# PUT3 (Proline utilization trans-activator) in Saccharomyces cerevisiae

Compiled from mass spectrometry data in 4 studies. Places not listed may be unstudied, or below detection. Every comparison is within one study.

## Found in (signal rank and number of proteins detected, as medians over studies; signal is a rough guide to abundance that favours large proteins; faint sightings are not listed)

cultured cells — rank 2200 of 3500 (2 studies, 2000 to 2500)

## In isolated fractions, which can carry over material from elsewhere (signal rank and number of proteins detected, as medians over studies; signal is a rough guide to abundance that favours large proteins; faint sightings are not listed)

cultured cells, chromatin — rank 990 of 4600 (1 study)

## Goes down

Zeocin vs untreated, in wild-type cells, in chromatin fraction of alpha-factor G1-arrested Saccharomyces cerevisiae cells: 1.4x (n=3)